vcx1, Vacuolar calcium ion transporter in Schizosaccharomyces pombe

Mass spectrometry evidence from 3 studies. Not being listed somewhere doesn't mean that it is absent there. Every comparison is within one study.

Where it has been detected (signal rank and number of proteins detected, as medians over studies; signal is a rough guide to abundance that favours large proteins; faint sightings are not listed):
- cultured cells — no. 2000 of 3600 (1 study)

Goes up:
- phosphate-free medium for 12 h vs before starvation, in Schizosaccharomyces pombe whole-cell lysates: 1.5×
- phosphate-free medium for 24 h vs before starvation, in Schizosaccharomyces pombe whole-cell lysates: 1.9×

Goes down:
- phosphate starvation for 12 h vs phosphate-replete medium, in culture medium of Schizosaccharomyces pombe cells grown in defined synthetic medium for 12 h: 1.6× (n=3)